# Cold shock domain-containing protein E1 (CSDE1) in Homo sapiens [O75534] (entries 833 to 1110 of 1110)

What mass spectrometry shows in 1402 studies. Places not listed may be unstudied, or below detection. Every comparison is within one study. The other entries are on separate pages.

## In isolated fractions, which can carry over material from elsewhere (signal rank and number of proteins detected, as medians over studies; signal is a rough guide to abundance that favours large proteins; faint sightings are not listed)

LNCaP cells, extracellular vesicles; rank 560 of 3800 (1 study)
SUIT-2 cells, culture medium; rank 400 of 1900 (1 study)
cancer-associated fibroblasts, culture medium; rank 590 of 4100 (1 study)
Jurkat cells, extracellular vesicles; rank 590 of 4100 (2 studies, 350 to 820)
KE-37 cells, centrosomes; rank 510 of 3000 (1 study)
Expi293F cells, extracellular vesicles; rank 500 of 2900 (1 study)
Jurkat cells, nucleus; rank 410 of 1900 (1 study)
lung cancer cell lines, culture medium; rank 620 of 4100 (1 study)
HEK293T cells, extracellular vesicles; rank 620 of 4200 (1 study)
HEK293F cells, sucrose cushion pellet; rank 440 of 2000 (1 study)
RPE1 cells, DNA-protein cross-links; rank 460 of 2200 (1 study)
OMM2.5 cells, extracellular vesicles; rank 390 of 1600 (1 study)
cerebral cortex, sarkosyl-insoluble fraction; rank 430 of 1800 (1 study)
LS1034 cells, culture medium; rank 770 of 5700 (1 study)
BEAS-2B cells, cytoplasm; rank 630 of 3800 (1 study)
PC-3 cells, extracellular vesicles; rank 620 of 3600 (1 study)
MCF-7 cells, extracellular vesicles; rank 490 of 2300 (2 studies, 410 to 570)
HNSCC cell lines, culture medium; rank 570 of 3000 (1 study)
adipocytes, mitochondria; rank 470 of 2000 (1 study)
HCT116 cells, nucleus; rank 630 of 3500 (1 study)
HCT116 cells, cytoplasm; rank 590 of 3000 (2 studies, 310 to 880)
metastatic melanoma tissue, extracellular vesicles; rank 850 of 6000 (1 study)
HEK293 cells, nucleoplasm; rank 700 of 4000 (1 study)
engineered vascular tissue, ECM-enriched extract (guanidine); rank 990 of 7800 (1 study)
colorectal cancer cell lines, culture medium; rank 720 of 4100 (1 study)
HEK293 cells, Sarkosyl-soluble fraction; rank 650 of 3300 (1 study)
HF-TERT fibroblasts, cell surface (Homo sapiens with human cytomegalovirus); rank 470 of 1700 (1 study)
HEK293T cells, FUS droplets; rank 570 of 2400 (1 study)
MDA-MB-231 cells, sheddome supernatant; rank 530 of 2100 (1 study)
H1299 cells, nuclear inclusions; rank 700 of 3300 (1 study)
MCF-12F cells, mitochondria; rank 550 of 2100 (1 study)
breast fibroblasts, extracellular vesicles; rank 520 of 1900 (1 study)
KBM-7 cells, chromatin; rank 700 of 3200 (1 study)
MDA-MB-468 cells, culture medium; rank 600 of 2400 (1 study)
primary NK cells, extracellular vesicles; rank 510 of 1700 (1 study)
MDS-L cells, nucleus; rank 610 of 2400 (1 study)
K562 cells, lysosomes; rank 760 of 3700 (1 study)
MIA PaCa-2 cells, culture medium; rank 630 of 2500 (1 study)
cerebral cortex, microvessels; rank 980 of 6100 (1 study)
breast adipose tissue, extracellular vesicles; rank 620 of 2300 (1 study)
HIPEC cells, extracellular vesicles; rank 620 of 2200 (1 study)
HIPEC cells, extracellular vesicles (Homo sapiens with Human betaherpesvirus 5); rank 630 of 2300 (1 study)
KM12L4a cells, culture medium; rank 700 of 2700 (1 study)
kidney organoids, cellular fraction; rank 860 of 4100 (1 study)
iPSC-derived cortical neurons, insoluble fraction; rank 770 of 3200 (1 study)
virions (Zaire ebolavirus with Homo sapiens); rank 800 of 3300 (1 study)
brain white matter, myelin; rank 940 of 4600 (1 study)
LAPC-4 cells, extracellular vesicles; rank 1000 of 5600 (1 study)
angular gyrus, Sarkosyl-soluble fraction; rank 900 of 4000 (1 study)
kidney organoids, extracellular matrix; rank 840 of 3500 (1 study)
T128 cells, cell surface; rank 750 of 2800 (1 study)
NCCIT cells, membranes; rank 840 of 3400 (1 study)
myotubes, culture medium; rank 720 of 2500 (1 study)
U2OS cells, mitochondrial membranes; rank 880 of 3600 (1 study)
MDA-MB-231 cells, cytosol; rank 970 of 4200 (1 study)
MOLM-14 cells, extracellular vesicles; rank 800 of 2800 (1 study)
naive pluripotent stem cells, chromatin; rank 1100 of 5600 (1 study)
foreskin fibroblasts, nucleus; rank 1100 of 4500 (1 study)
plasma cells, cell surface; rank 960 of 3500 (1 study)
retina, lysis buffer extract; rank 1100 of 4400 (1 study)
iPSC-derived astrocytes, extracellular vesicles (Homo sapiens with JC polyomavirus); rank 1000 of 3600 (1 study)
16HBE14o- cells, microvesicles; rank 1000 of 3800 (1 study)
MDA-MB-231 cells, membranes; rank 1200 of 4300 (1 study)
engineered vascular tissue, soluble extract; rank 1600 of 8100 (1 study)
vascular smooth muscle cells, extracellular vesicles; rank 1100 of 3900 (1 study)
nasal epithelial cells, mucus; rank 1200 of 4000 (1 study)
HEK293F cells, nucleus; rank 1500 of 5100 (1 study)
HEK293 cells, mitochondria; rank 1800 of 6900 (3 studies, 990 to 1900)
glioblastoma cells, mitochondria-associated membranes; rank 2100 of 7500 (1 study)

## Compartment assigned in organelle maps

dense cytosol; MRC-5 cells, fibroblasts
cytoplasm; MRC-5 cells, liver
cytosol; SGBS adipocytes, THP-1 cells

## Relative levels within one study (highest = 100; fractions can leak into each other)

LCC2 cells 100, MCF7 cells 61, HCC1954 cells 60, SK-BR-3 cells 53, down to BT-549 cells 37
induced pluripotent stem cells 100, neural progenitor cells 58, cortical neurons 34
embryonic stem cells 100, foreskin fibroblasts 88, embryoid bodies 56
THP-1 cells 100, UT-7 cells 92, U-937 cells 88, SD-1 cells 81, down to ME-1 cells 45
MOLT-14 cells 100, CCRF-HSB-2 cells 83, ALL-PO cells 82, MOLT-17 cells 80, down to DND-41 cells 9
KYSE-270 cells 100, SU.86.86 cells 67, COR-L24 cells 58, TT cells 44
fractions of trophectoderm stem cells: whole 100, extracellular vesicles 72, nanovesicles 35
white adipose tissue 100, adipocytes 90, stromal vascular fraction 49
HLF cells 100, HLE cells 87, PH5CH hepatocytes 85, HuH-6 cells 69, down to HepG2 cells 42
A431 cells 100, LPS141 cells 62, SK-MEL-2 cells 62, SK-MEL-147 cells 52, down to K562 cells 26
MIA PaCa-2 cells 100, SW1990 cells 99, HPAC cells 86, AsPC-1 cells 81, down to Panc 10.05 cells 56
HLF cells 100, PH5CH-LTm cells 95, PH5CM-LTb1 cells 89, HLE cells 88, down to HepG2 cells 42
MCF-12F cells mitochondria 100, T47D cells mitochondria 1, MDA-MB-231 cells mitochondria 1
MDA-MB-231 cells 100, MCF10A cells 45, BT-549 cells 33
fractions of HEK293T cells: whole 100, microsomes 95, REEP5-positive ER membrane vesicles 56
fractions of HEK293T cells: microsomes 100, whole 100, SEC61b-positive ER membrane vesicles 49
fractions of MDA-MB-231 cells: small extracellular vesicles 100, blebbisomes 99, motile vesicles 72, large extracellular vesicles 30

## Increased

EBV infection (2 days) vs uninfected — primary B cells isolated from human peripheral blood and cultured — 2.3-fold (n=3)
EBV infection (4 days) vs uninfected — primary B cells isolated from human peripheral blood and cultured — 2.3-fold (n=3)
EBV infection (7 days) vs uninfected — primary B cells isolated from human peripheral blood and cultured — 1.8-fold (n=3)
EBV infection (14 days) vs uninfected — primary B cells isolated from human peripheral blood and cultured — 1.6-fold (n=3)
EBV infection (28 days) vs uninfected — primary B cells isolated from human peripheral blood and cultured — 1.7-fold (n=3)
7 days storage vs immediate processing, citrate tube — large extracellular vesicles isolated from blood plasma of healthy adults — quantified only in Citrate 7 d (n=3)
SARS-CoV-2 infection (24 h) vs mock — human Calu-3 cells — 1.7-fold (n=3)
anti-CD3/CD28 activation with IL-2 (24 h) vs unstimulated — human CD8+ T cells isolated from peripheral blood — 4.6-fold (n=3)
24 h after BCR stimulation vs before stimulation — primary chronic lymphocytic leukemia B cells from peripheral blood of patients, cultured ex vivo — 1.6-fold (n=6)
48 h after BCR stimulation vs before stimulation — primary chronic lymphocytic leukemia B cells from peripheral blood of patients, cultured ex vivo — 2.1-fold (n=6)
96 h after BCR stimulation vs before stimulation — primary chronic lymphocytic leukemia B cells from peripheral blood of patients, cultured ex vivo — 2.4-fold (n=6)
MG132 vs DMSO in cysteine-free medium — human HEK293T cells — 1.7-fold (n=4)
poliovirus (4 h) vs mock — polysomes isolated from human Huh7 cells — quantified only in Polio 4 h (n=3)
iPSC 201B7 vs parental dermal fibroblasts — human induced pluripotent stem cells 201B7 vs human dermal fibroblasts HDF1388 in culture — 1.6-fold (n=3)
lesional vs non-lesional skin of psoriasis patients — laser-microdissected inner epidermis (excluding stratum corneum) of human skin biopsies — 1.7-fold (n=8)
lesional psoriasis skin vs healthy control skin — laser-microdissected inner epidermis (excluding stratum corneum) of human skin biopsies — 1.6-fold (n=8)
chronic BRAF-inhibitor resistant vs parental, both DMSO-treated — human K029A melanoma cells — 1.4-fold (n=3)
TGF-β1 (96 h) vs untreated — culture medium of human kidney PDGFRβ+ mesenchymal cells — 1.5-fold (n=3)
M1 macrophages vs monocytes — monocyte-derived myeloid cells from healthy human blood donors vs monocytes from healthy human blood donors — 2-fold (n=3)
M2 macrophages vs monocytes — monocyte-derived myeloid cells from healthy human blood donors vs monocytes from healthy human blood donors — 2-fold (n=3)
stimulation (anti-CD3/CD28, IL-12, IL-18, 18 h) vs IL-2 only — IL-2 expanded human MAIT cells isolated from blood and cultured — 1.6-fold (n=4)
FGF2 (24 h) vs control — human MCF-7 breast cancer cells — 1.7-fold (n=3)
FGF4 (24 h) vs control — human MCF-7 breast cancer cells — 1.7-fold (n=3)
MDA-MB-231 triple-negative breast cancer cells vs non-tumorigenic MCF-10A cells — human MDA-MB-231 breast cancer cells vs human MCF-10A breast epithelial cells — 2.1-fold (n=9)
IGF1 supplementation vs none, day 3 of differentiation — primary human myotubes differentiated in culture from skeletal muscle myoblasts in serum-free medium — 1.6-fold (n=4)
12 h after enzymatic dissociation vs undissociated monolayer — human induced pluripotent stem cell-derived retinal pigment epithelium monolayers — 1.5-fold (n=3)
48 h after enzymatic dissociation vs undissociated monolayer — human induced pluripotent stem cell-derived retinal pigment epithelium monolayers — 1.7-fold (n=3)

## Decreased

6 Gy irradiation (48 h) vs untreated, in PBRM1 knockout cells — human 1BR3-hTERT immortalized fibroblasts — 1.4-fold (n=2)
vemurafenib (24 h) vs untreated — human A375 melanoma cells — 1.6-fold (n=3)
RTCB knockout vs non-targeting control, both pre-treated with interferon alpha — human A549 lung adenocarcinoma cells pre-treated with interferon alpha — 1.7-fold (n=4)
interferon alpha (500 U/mL, 16 h) vs untreated, in eGFP-expressing cells — human A549 cells with doxycycline-induced expression of a V5-tagged protein — 1.9-fold (n=3)
HIV-1 and SARS-CoV-2 co-infection vs mock — primary human brain astrocytes cultured from healthy cortical tissue — 1.4-fold (n=3)
adipogenic differentiation (14 days) vs undifferentiated — human bone marrow-derived mesenchymal stromal cells expanded in culture — 2.2-fold (n=5)
c9+FTLD-TDP vs healthy control — brain tissue from human donors — 3.4-fold (n=10)
TWS119 (7 µmol/L) vs DMSO — chronically stimulated human primary CD8+ T cells expanded in culture — 1.7-fold (n=3)
day 25 vs day 0 of differentiation — human cerebral organoids derived from stem cells — 1.8-fold (n=4)
day 43 vs day 0 of differentiation — human cerebral organoids derived from stem cells — 1.8-fold (n=4)
day 70 vs day 0 of differentiation — human cerebral organoids derived from stem cells — 1.7-fold (n=4)
day 120 vs day 0 of differentiation — human cerebral organoids derived from stem cells — 1.8-fold (n=4)
neurons vs neural progenitor cells — cortical neurons differentiated from human induced pluripotent stem cells vs neural progenitor cells differentiated from human induced pluripotent stem cells — 1.6-fold (n=6)
17-AAG vs DMSO, in CHIP knockout cells — human cultured cell line — 1.6-fold (n=3)
Torin vs DMSO — cultured human cells (FamC set) — 1.4-fold (n=4)
STM METTL3 inhibitor vs DMSO — cultured human cells — 1.3-fold (n=4)
14 days of differentiation (PBS) vs undifferentiated — human neural stem cells differentiated in culture for 14 days vs human neural stem cells in culture — 1.5-fold (n=3)
90 days of differentiation vs undifferentiated stem cells — human neocortex-derived neuroepithelial stem cell cultures — 2.1-fold (n=3)
120 days of differentiation vs undifferentiated stem cells — human neocortex-derived neuroepithelial stem cell cultures — 1.6-fold (n=2)
embryoid body differentiation vs undifferentiated stem cells — embryoid bodies differentiated from human H9 embryonic stem cells vs human H9 embryonic stem cells — 1.8-fold (n=3)
embryoid body differentiation vs undifferentiated stem cells — embryoid bodies differentiated from human HS980 embryonic stem cells vs human HS980 embryonic stem cells — 1.6-fold (n=3)
eosinophilic esophagitis vs healthy control — esophageal epithelial biopsies from adults — 1.6-fold (n=10)
cerebral amyloid angiopathy vs non-demented controls (Braak 0-3) — frontal cortex tissue homogenates from human donors — 1.9-fold (n=5)
USP18 knockout vs wild type, both treated with IFN — human HAP1 cells — 1.5-fold (n=3)
IFNα2a vs untreated, in USP18 knockout — human HAP1 cells — 1.5-fold (n=3)
miR-497-5p mimic vs negative control mimic — human HCT116 colorectal cancer cells — 1.8-fold (n=3)
MRPS27 knockout vs wild type — human HEK293 cells — 4.9-fold (n=4)
MRPS31 knockout vs wild type — human HEK293 cells — 2.7-fold (n=4)
doxycycline-induced SPG7 E409Q vs uninduced (DMSO) — human HEK cells with inducible His-tagged SPG7 — 1.7-fold (n=5)
chronic heat stress 39 °C for 1 day vs 37 °C, Hsp90α knockout — human HEK293T cells — 1.5-fold (n=3)
chronic heat stress 39 °C for 4 days vs 37 °C, Hsp90α knockout — human HEK293T cells — 1.6-fold (n=3)
chronic heat stress 39 °C for 1 day vs 37 °C, Hsp90β knockout — human HEK293T cells — 1.5-fold (n=3)
chronic heat stress 39 °C for 4 days vs 37 °C, Hsp90β knockout — human HEK293T cells — 1.8-fold (n=3)
DMAC1 knockout vs wild type — human HEK293T cells — 2.1-fold (n=3)
day 11 vs day 7 of culture — human hematopoietic stem cells cultured ex vivo — 1.9-fold (n=4)
5 µM tebufenpyrad vs DMSO control, 24 h — differentiated human HepaRG liver cells — 1.9-fold (n=3)
10 µM tebufenpyrad vs DMSO control, 24 h — differentiated human HepaRG liver cells — 2.3-fold (n=3)
10 µM tebufenpyrad vs DMSO, 24 h — differentiated human HepaRG liver cells — 1.9-fold (n=3)
day 12 of HC3X differentiation vs day 0 undifferentiated — human induced pluripotent stem cells undergoing hepatogenic differentiation — 5-fold (n=4)
day 20 of HC3X differentiation vs day 0 undifferentiated — human induced pluripotent stem cells undergoing hepatogenic differentiation — 5.7-fold (n=4)
Torin2 (24 h) vs DMSO — human HMC3 microglial cells — 2-fold (n=3)
LYN knockout vs wild type — secreted proteins in serum-free conditioned medium of human HS-5 bone marrow stromal cells — quantified only in LYN WT (n=3)
PHD2 and GSTP1 double knockout vs control — human HT29 colorectal cancer cells — 1.6-fold (n=3)
ionizing radiation-induced senescence vs proliferating cells — human hTERT RPE-1 retinal pigment epithelial cells — 1.7-fold (n=4)
day 7 vs day 0 of differentiation — human imBMEP-A immortalized bone marrow erythroid progenitor cells — 5.2-fold (n=8)
induced hepatocytes vs iPSCs, both control — induced hepatocytes differentiated from human iPSCs in culture vs human induced pluripotent stem cells — 2.5-fold (n=5)
Ngn2-induced neurons (18 days) vs hiPSCs — human hiPSC-derived Ngn2-induced neurons vs human hiPSCs — 1.7-fold (n=2)
differentiation time point 10 vs time point 1 — human iPSC-derived NGN2-induced glutamatergic neurons — 3.6-fold (n=2)
day 1 vs day 0 of neuronal differentiation — H9 human embryonic stem cells differentiating into induced neurons by NGN2 induction — 1.4-fold (n=2)
day 2 vs day 0 of neuronal differentiation — H9 human embryonic stem cells differentiating into induced neurons by NGN2 induction — 1.8-fold (n=2)
day 4 vs day 0 of neuronal differentiation — H9 human embryonic stem cells differentiating into induced neurons by NGN2 induction — 2.7-fold (n=2)
day 6 vs day 0 of neuronal differentiation — H9 human embryonic stem cells differentiating into induced neurons by NGN2 induction — 3-fold (n=2); this study has 3 more such comparisons
9 days of differentiation vs undifferentiated iPSCs — human iPSC-derived NGN2-induced glial-free excitatory neurons (igNeurons) differentiated from iPSCs — 2.2-fold (n=3)
day 40 neurons vs undifferentiated iPSCs — human iPSC-derived NGN2-induced glial-free excitatory neurons (igNeurons) differentiated from iPSCs — 2.2-fold (n=3)
day 7 of neuronal induction vs undifferentiated iPSCs — human iPSC-derived cells carrying doxycycline-inducible NGN2, cultured feeder-free — 2-fold (n=3)
day 14 of neuronal induction vs undifferentiated iPSCs — human iPSC-derived cells carrying doxycycline-inducible NGN2, cultured feeder-free — 2.1-fold (n=3)
day 17 of differentiation vs day 0 — human induced pluripotent stem cells differentiated into keratinocytes in culture — 1.7-fold (n=5)
day 7 of neuronal differentiation vs undifferentiated iPSCs — human KOLF2.1J iPSCs differentiated into neurons in culture — 2.1-fold (n=5)
day 10 of neuronal differentiation vs undifferentiated iPSCs — human KOLF2.1J iPSCs differentiated into neurons in culture — 1.8-fold (n=5)
day 14 of neuronal differentiation vs undifferentiated iPSCs — human KOLF2.1J iPSCs differentiated into neurons in culture — 1.9-fold (n=5)
day 21 of neuronal differentiation vs undifferentiated iPSCs — human KOLF2.1J iPSCs differentiated into neurons in culture — 1.8-fold (n=5)
day 28 of neuronal differentiation vs undifferentiated iPSCs — human KOLF2.1J iPSCs differentiated into neurons in culture — 2-fold (n=5)
day 5 vs day 0 of doxycycline-induced NGN3 differentiation — human NGN3-inducible iPSC-derived neurons (NGN3m line) differentiated in culture — 1.7-fold (n=3)
day 4 of differentiation vs day 0 iPSCs — human Ff-I01 iPSCs differentiated into hepatocyte-like cells in 2D culture — 1.8-fold (n=2)
day 7 of differentiation vs day 0 iPSCs — human Ff-I01 iPSCs differentiated into hepatocyte-like cells in 2D culture — 2.5-fold (n=3)
day 9 of differentiation vs day 0 iPSCs — human Ff-I01 iPSCs differentiated into hepatocyte-like cells in 2D culture — 2.4-fold (n=3)
day 11 of differentiation vs day 0 iPSCs — human Ff-I01 iPSCs differentiated into hepatocyte-like cells in 2D culture — 2.4-fold (n=3); this study has 3 more such comparisons
apical-out suspension culture vs Matrigel culture, both in differentiation medium for 6 days — human jejunal enteroids derived from adult stem cells — 1.9-fold (n=4)
PMA vs untreated, in SNORD127-inactivated cells — human K562 cells with SNORD127 gene inactivated — 2.4-fold (n=3)
PMA vs untreated, in SNORD98-inactivated cells — human K562 cells with SNORD98 gene inactivated — 2-fold (n=4)
PMA vs untreated, in SNORD91A-inactivated cells — human K562 cells with SNORD91A gene inactivated — 2.1-fold (n=4)
differentiation day 1 (24 h) vs proliferating myoblasts (day -1) — immortalized human KM155C25 skeletal muscle satellite cells — 1.4-fold (n=3)
RUNX1 depletion vs control — RNA-crosslinked protein interphase (OOPS) from human KU812 cells — 1.8-fold (n=3)
compound T (48 h) vs DMSO — human LNCaP cells — 2.3-fold (n=3)
day 15 of differentiation vs day 0, wild type — human LUHMES cells differentiated towards neurons in culture — 2-fold (n=3)
palbociclib (7 days) vs DMSO, in serum-containing medium — human MDA-MB-231 breast cancer cells — 1.6-fold (n=2)
palbociclib (7 days) vs DMSO, serum-free medium for the last 24 h — human MDA-MB-231 breast cancer cells — 1.4-fold (n=3)
palbociclib (7 days) vs DMSO — serum-free culture medium of human MDA-MB-231 breast cancer cells — 1.3-fold (n=3)
Melbourne Medium vs conventional DMEM, both in 2D culture — human MDA-MB-231 breast cancer cells — 1.7-fold (n=4)
wild-type CXCR4 overexpression vs control — human MDA-MB-231 breast cancer cells — 1.8-fold (n=3)
doxycycline-induced EWSR1-FLI1 knockdown vs untreated — human MHH-ES-1 Ewing sarcoma cells with doxycycline-inducible EWSR1-FLI1 shRNA — 1.8-fold (n=3)
100 nM crenolanib vs DMSO control — human MOLM-14 acute myeloid leukemia cells — 1.7-fold (n=3)
crenolanib plus HPI-1 combination vs DMSO control — human MOLM-14 acute myeloid leukemia cells — 1.6-fold (n=3)
100 nM crenolanib vs DMSO control — extracellular vesicles secreted by human MOLM-14 acute myeloid leukemia cells — 1.8-fold (n=3)
10 nM crenolanib plus 50 nM HPI-1 vs DMSO control — extracellular vesicles secreted by human MOLM-14 acute myeloid leukemia cells — 1.8-fold (n=3)
ALKAL2 with lorlatinib vs ALKAL2 alone, 24 h — human NB1 neuroblastoma cells — 1.4-fold (n=2)
IFN-γ (48 h) vs no IFN-γ, both with PTP4A1 siRNA — human NCI-H1944 lung adenocarcinoma cells — 1.4-fold (n=3)
3D neurosphere culture vs 2D monolayer culture — iPSC-derived neural stem cells from human donors — 1.6-fold (n=5)
day 21 neural stem cells vs day 0 iPSCs — 3D neural stem cell spheroids derived from human SBAD2 iPSCs by neural induction vs human SBAD2 induced pluripotent stem cells — 1.8-fold (n=5)
doxycycline-induced CDS2 knockout vs DMSO vehicle — human OMM2.5 uveal melanoma cells expressing Cas9 with a doxycycline-inducible CDS2 sgRNA — 1.3-fold (n=3)
BCL2 inhibitor (72 h) vs DMSO — human high-grade serous ovarian cancer cells — 1.6-fold (n=3)
day 59 duct-like organoids vs day 13 pancreatic progenitors — pancreatic cells differentiated in vitro from human embryonic stem cell line HUES8 — 1.3-fold (n=3)
500 nM brequinar (7 days) vs DMSO — human PaTu-8902 pancreatic cancer cells — 1.9-fold (n=3)
5 uM brequinar (7 days) vs DMSO — human PaTu-8902 pancreatic cancer cells — 2.3-fold (n=3)
compound T (48 h) vs DMSO — human PC3 cells — 1.7-fold (n=3)
cisplatin-induced drug-resistant cells vs parental — single human PC3 prostate cancer cells — 1.5-fold (n=72)
day 3 vs day 0 of neuronal induction, 2D culture — human ReNcell neural stem cells differentiated into neurons — 2-fold (n=2)
day 8 vs day 0 of neuronal induction, 2D culture — human ReNcell neural stem cells differentiated into neurons — 2.1-fold (n=2)
day 18 vs day 0 of neuronal induction, 2D culture — human ReNcell neural stem cells differentiated into neurons — 1.9-fold (n=2)
day 3 vs day 0 of neuronal induction, 3D culture — human ReNcell neural stem cells differentiated into neurons — 1.3-fold (n=2)
miR-497-5p mimic vs negative control mimic — human RKO colorectal cancer cells — 1.5-fold (n=3)
10 µM TBBPA vs DMSO (8 days) — in vitro differentiated human SGBS adipocytes — 1.7-fold (n=4)
retinoic acid in 10% FBS for 6 days vs undifferentiated — human SH-SY5Y neuroblastoma cells — 1.8-fold (n=3)
retinoic acid then retinoic acid plus TPA in 10% FBS for 6 days vs undifferentiated — human SH-SY5Y neuroblastoma cells — 1.9-fold (n=3)
retinoic acid in 3% FBS for 6 days vs undifferentiated — human SH-SY5Y neuroblastoma cells — 1.6-fold (n=3)
retinoic acid then retinoic acid plus TPA in 3% FBS for 6 days vs undifferentiated — human SH-SY5Y neuroblastoma cells — 1.6-fold (n=3)
differentiation for 10 days vs undifferentiated, wild type — human SH-SY5Y neuroblastoma cells — 1.8-fold (n=3)
8 days vs 0 min of differentiation — human pluripotent stem cells differentiating into cerebral organoids — 1.4-fold (n=4)
FB23-2 (8 µM, 24 h) vs DMSO — patient-derived SU-DIPGXIII diffuse midline glioma cells — 2.7-fold (n=3)
hypoxia vs normoxia, both at pH 7.4 — human SW1222 colorectal cancer cells — 1.9-fold (n=3)
hypoxia vs normoxia, both at pH 6.4 — human SW1222 colorectal cancer cells — 1.6-fold (n=3)
oxaliplatin vs untreated, both with scramble siRNA — human SW620 colorectal cancer cells — 2.9-fold (n=3)
oxaliplatin vs untreated, both with OGT knockdown — human SW620 colorectal cancer cells — 3.3-fold (n=3)
SW620 vs SW480 cells — human SW620 colorectal adenocarcinoma cells vs human SW480 colorectal adenocarcinoma cells — 1.4-fold (n=3)
PMA-differentiated M0 macrophages vs undifferentiated THP-1 monocytes — PMA-differentiated human THP-1 macrophages vs human THP-1 cells — 1.8-fold (n=3)
lytic reactivation vs latent, both UV-crosslinked — XRNAX interphase extracts from KSHV-infected human TREx-BCBL1-RTA cells — 3.4-fold (n=2)
DON plus prostratin vs untreated — human U1 promonocytic cells latently infected with HIV-1 — 1.3-fold (n=3)

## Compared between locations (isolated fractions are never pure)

primary adipocytes vs stromal vascular fraction — Homo sapiens — 1.8-fold higher (n=7)
density fraction 4 (endo-lysosomal-enriched EVs) vs fraction 1 (plasma membrane-enriched EVs) — extracellular vesicles isolated by density gradient from postmortem brain tissue of individuals with Alzheimer's disease — 1.8-fold higher (n=8)
nucleus vs cytosol, resting cells — Homo sapiens CD4+ T cells — 3.7-fold lower (n=3)
membrane/organelle fraction vs cytosol, resting cells — Homo sapiens CD4+ T cells — 2.5-fold lower (n=3)
isolated cerebral vessels vs bulk cortical tissue — cortical brain tissue of healthy adult humans — 2.7-fold lower (n=4)
epithelium overlying fibroblastic foci vs IPF alveoli — laser-capture microdissected formalin-fixed lung tissue from humans — 3.6-fold higher (n=11)
fibroblastic foci vs IPF alveoli — laser-capture microdissected formalin-fixed lung tissue from humans — 4.6-fold higher (n=12)
nuclear fraction vs cytoplasmic fraction — Homo sapiens HEK293F cells — 3.3-fold lower (n=4)
HepG2 cells vs PH5CH hepatocytes — Homo sapiens — 2-fold lower (n=3)
Huh-7 Lunet hepatoma cells vs HEK293 cells — Homo sapiens — 2.4-fold lower (n=4)
low-density vs normal-density neutrophils, both from G-CSF-treated donors — Homo sapiens — 8.5-fold higher (n=6)
nucleus vs cytosol — human neural stem cells — 1.5-fold higher (n=4)
hSYN1::dTomato+ neurons vs SOX2::EGFP+ progenitors at day 60 — Homo sapiens — 1.4-fold higher (n=3)
hSYN1::dTomato+ neurons vs SOX2::EGFP+ progenitors at day 90 — Homo sapiens — 1.5-fold higher (n=3)
PC3 vs 22RV1 cells, both vehicle controls in full medium — Homo sapiens — 2.7-fold higher (n=2)
small membrane-bound remnants vs cell lysate — human SW480 colorectal cancer cells — 2-fold lower (n=3)
large extracellular vesicles vs cell lysate — human SW620 colorectal cancer cells — 7.8-fold lower (n=3)
small membrane-bound remnants vs cell lysate — human SW620 colorectal cancer cells — 2-fold lower (n=3)
extruded nanovesicles vs whole cell lysate — Homo sapiens trophectoderm stem cells — 3.1-fold lower (n=5)
whole adipose tissue vs stromal vascular fraction — Homo sapiens — 2.1-fold higher (n=7)

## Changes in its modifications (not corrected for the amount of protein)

K302 acetylation (O75534): HDAC3 knockout with catalytically inactive HDAC3 vs wild type — human HAP1 cells — 1.5-fold lower (n=3)
K452 acetylation (O75534): HDAC3 knockout with catalytically inactive HDAC3 vs wild type — human HAP1 cells — 1.4-fold lower (n=3)
S116 phosphorylation (O75534): 30 min anti-IgM stimulation vs unstimulated, both with DMSO solvent — human BL-2 Burkitt lymphoma cells — 1.5-fold higher (n=2)
S116 phosphorylation (O75534): 10% serum (10 min) vs untreated — human cardiac myocytes (HCM) in culture — 2.4-fold higher (n=4)
S482 phosphorylation (O75534): cisplatin for 24 h vs untreated, V5 control cells — human OVCAR5 ovarian cancer cells — 1.6-fold lower (n=4)
S514 phosphorylation (O75534): vvDD-IL2 vaccinia virus infection vs mock — human PANC-1 pancreatic carcinoma cells — 1.6-fold lower (n=4)
S514 phosphorylation (O75534): ZNF217 knockout vs wild type — human RC-K8 lymphoma cell clones — 2.2-fold lower (n=4)
S514 phosphorylation (O75534): 1 day vs 0 min of differentiation — human pluripotent stem cells differentiating into cerebral organoids — 1.8-fold lower (n=4)
S514 phosphorylation (O75534): 4 days vs 0 min of differentiation — human pluripotent stem cells differentiating into cerebral organoids — 3.6-fold lower (n=4)
S514 phosphorylation (O75534): 8 days vs 0 min of differentiation — human pluripotent stem cells differentiating into cerebral organoids — 3.6-fold lower (n=4)
S516 phosphorylation (O75534): 1 day vs 0 min of differentiation — human pluripotent stem cells differentiating into cerebral organoids — 2-fold lower (n=4)
S516 phosphorylation (O75534): 4 days vs 0 min of differentiation — human pluripotent stem cells differentiating into cerebral organoids — 3.4-fold lower (n=4)
S516 phosphorylation (O75534): 8 days vs 0 min of differentiation — human pluripotent stem cells differentiating into cerebral organoids — 3.7-fold lower (n=4)
T761 phosphorylation (O75534): 10% serum (10 min) vs untreated — human BT-474 cells — 2.5-fold lower (n=4)
T761 phosphorylation (O75534): 10% serum (10 min) vs untreated — human cardiac myocytes (HCM) in culture — 1.5-fold lower (n=4)
T761 phosphorylation (O75534): VEGFA (15 min) vs untreated — human coronary artery endothelial cells in culture — 2.4-fold lower (n=4)
T761 phosphorylation (O75534): 10% serum (10 min) vs untreated — human DLD-1 cells — 2.2-fold lower (n=4)
T761 phosphorylation (O75534): USP7 inhibitor (2 h) vs untreated — human retinal pigment epithelial cells — 1.9-fold higher (n=3)
T761 phosphorylation (O75534): USP7 inhibitor (4 h) vs untreated — human retinal pigment epithelial cells — 2.8-fold higher (n=2)
T761 phosphorylation (O75534): okadaic acid vs untreated — human retinal pigment epithelial cells — 2.5-fold higher (n=3)
T761 phosphorylation (O75534): DYRK1B-SFB overexpression (doxycycline, 36 h) vs DYRK1B control line — human RPE1 epithelial cells — 1.5-fold higher (n=2)
T761 phosphorylation (O75534): DYRK1A(WT)-SFB overexpression vs parental — human RPE-1 retinal pigment epithelial cells — 2.1-fold higher (n=4)
T761 phosphorylation (O75534): kinase-dead DYRK1A(K188R)-SFB vs wild-type DYRK1A-SFB overexpression — human RPE-1 retinal pigment epithelial cells — 1.7-fold lower (n=4)
Y597 phosphotyrosine (O75534): pirtobrutinib vs DMSO in BTK L528W cells — human TMD8 lymphoma cells expressing BTK — 2.1-fold lower (n=3)
Y690 phosphotyrosine (O75534): pirtobrutinib vs DMSO in BTK L528W cells — human TMD8 lymphoma cells expressing BTK — 1.4-fold lower (n=3)